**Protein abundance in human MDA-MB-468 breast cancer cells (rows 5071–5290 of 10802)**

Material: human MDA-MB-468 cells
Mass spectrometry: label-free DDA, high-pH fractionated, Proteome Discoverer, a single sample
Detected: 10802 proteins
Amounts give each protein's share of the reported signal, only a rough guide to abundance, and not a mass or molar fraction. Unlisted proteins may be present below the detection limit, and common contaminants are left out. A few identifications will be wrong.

| symbol | amount (ppm) |
| --- | --- |
| EOGT | 16 |
| YTHDF3 | 16 |
| LIAS | 16 |
| CCNK | 16 |
| MFN1 | 16 |
| AP4S1 | 16 |
| NXN | 16 |
| SAMD4B | 16 |
| CTU2 | 16 |
| PRR14L | 16 |
| AGGF1 | 16 |
| EMC6 | 16 |
| TRMT11 | 16 |
| AGFG2 | 16 |
| TNIP1 | 16 |
| LRRC42 | 16 |
| FOXRED2 | 16 |
| NARF | 16 |
| ALKBH3 | 16 |
| TRAPPC11 | 16 |
| KLHL22 | 16 |
| MPHOSPH8 | 16 |
| ADO | 16 |
| LRP6 | 16 |
| DNAJB14 | 16 |
| C5orf22 | 16 |
| FMNL2 | 16 |
| ZNF609 | 16 |
| HDAC8 | 16 |
| DVL3 | 16 |
| GRAMD4 | 16 |
| KIAA2013 | 16 |
| RPL26 | 16 |
| SASH1 | 16 |
| ALS2 | 16 |
| FGD3 | 16 |
| FAHD2A | 16 |
| TNK1 | 16 |
| UBE2R2 | 16 |
| GAMT | 16 |
| ZNF592 | 16 |
| MT-ND4 | 16 |
| HMOX2 | 16 |
| ASB6 | 15 |
| FHIT | 15 |
| ARMC10 | 15 |
| SNRPE | 15 |
| GABARAP | 15 |
| NDUFB6 | 15 |
| HAUS4 | 15 |
| MBLAC2 | 15 |
| POP7 | 15 |
| PIP4P1 | 15 |
| SYT7 | 15 |
| FZD6 | 15 |
| GEMIN6 | 15 |
| B4GALT1 | 15 |
| HLA-E | 15 |
| XPO6 | 15 |
| HBQ1 | 15 |
| RASA2 | 15 |
| AHCYL2 | 15 |
| HIRA | 15 |
| RELB | 15 |
| HMGN1 | 15 |
| CHMP2B | 15 |
| THBS1 | 15 |
| WDR83 | 15 |
| CHM | 15 |
| ERBB2 | 15 |
| SLC35F2 | 15 |
| DCTN6 | 15 |
| PTBP2 | 15 |
| STXBP5 | 15 |
| ATP6V0A4 | 15 |
| MRPL33 | 15 |
| C1orf50 | 15 |
| AFAP1 | 15 |
| NDUFB5 | 15 |
| NCOA6 | 15 |
| PPIL3 | 15 |
| NUFIP1 | 15 |
| TMEM192 | 15 |
| SEC11A | 15 |
| ARL14EP | 15 |
| ABCC3 | 15 |
| CSNK1G3 | 15 |
| IRAK4 | 15 |
| POLR1D | 15 |
| ITGB8 | 15 |
| HES4 | 15 |
| DNAJB4 | 15 |
| EXO1 | 15 |
| OMA1 | 15 |
| ATP5IF1 | 15 |
| WDR47 | 15 |
| DNMBP | 15 |
| CHD9 | 15 |
| RFX5 | 15 |
| TIMM21 | 15 |
| SLU7 | 15 |
| DNAJC6 | 15 |
| INTS9 | 15 |
| FN3K | 15 |
| PIKFYVE | 15 |
| C19orf53 | 15 |
| TAF5L | 15 |
| AGA | 15 |
| PIP5K1A | 15 |
| IFT81 | 15 |
| MEF2D | 15 |
| HIF1AN | 15 |
| AKR1C3 | 15 |
| PIAS1 | 15 |
| MTG1 | 15 |
| CMTM6 | 15 |
| TTL | 15 |
| ATP2A3 | 15 |
| PEA15 | 15 |
| PCLAF | 15 |
| TUBA1A | 15 |
| SCFD2 | 15 |
| CTSH | 15 |
| CTH | 15 |
| LRRC41 | 15 |
| GINS1 | 15 |
| JUND | 15 |
| CEP250 | 15 |
| OGFOD3 | 15 |
| ALAS1 | 15 |
| CCDC59 | 15 |
| PPM1F | 15 |
| MTFR1L | 15 |
| GORAB | 15 |
| MRM1 | 15 |
| SMC5 | 15 |
| CWC27 | 15 |
| KAT6A | 15 |
| TRAPPC1 | 15 |
| ATP6V0A2 | 15 |
| EXT2 | 15 |
| EIF1AX | 15 |
| MSMO1 | 15 |
| ALG1 | 15 |
| CHD6 | 15 |
| SMYD5 | 15 |
| PAM16 | 15 |
| NOA1 | 15 |
| IL6ST | 15 |
| TM7SF2 | 15 |
| CDAN1 | 15 |
| SMPD2 | 15 |
| INTS8 | 15 |
| ARID4A | 15 |
| LRP2 | 15 |
| FOXO3 | 15 |
| TCF7L2 | 15 |
| TGFB2 | 14 |
| PET100 | 14 |
| HACD2 | 14 |
| FRA10AC1 | 14 |
| RAD54L2 | 14 |
| DDX55 | 14 |
| CCN2 | 14 |
| SCAMP2 | 14 |
| RBMX2 | 14 |
| TSSC4 | 14 |
| C2CD2L | 14 |
| REPS2 | 14 |
| ARHGAP24 | 14 |
| TTF1 | 14 |
| PPP1R13B | 14 |
| POGLUT1 | 14 |
| OAS1 | 14 |
| RNASEH2C | 14 |
| ESRP2 | 14 |
| SLC22A9 | 14 |
| TGFB1I1 | 14 |
| DOT1L | 14 |
| MAU2 | 14 |
| FBXO30 | 14 |
| MGLL | 14 |
| DYNC2I1 | 14 |
| RAD1 | 14 |
| ARK2N | 14 |
| BIRC2 | 14 |
| BCL7C | 14 |
| POLR2F | 14 |
| EPG5 | 14 |
| GOSR2 | 14 |
| SLC25A15 | 14 |
| TMEM102 | 14 |
| CHMP5 | 14 |
| SIL1 | 14 |
| MAML2 | 14 |
| TRIM3 | 14 |
| LRRC57 | 14 |
| UBL7 | 14 |
| PANK2 | 14 |
| STX16 | 14 |
| ATAD2B | 14 |
| MAN2A2 | 14 |
| TRAF7 | 14 |
| CCNB2 | 14 |
| ACP6 | 14 |
| ZNRF2 | 14 |
| LDB1 | 14 |
| MBOAT2 | 14 |
| APPL2 | 14 |
| NAB2 | 14 |
| ARG2 | 14 |
| ZWILCH | 14 |
| RAB27B | 14 |
| TRAPPC6B | 14 |
| TSEN54 | 14 |
| ELF1 | 14 |
| VPS39 | 14 |
| AP4B1 | 14 |
| ABTB2 | 14 |
| CDIPT | 14 |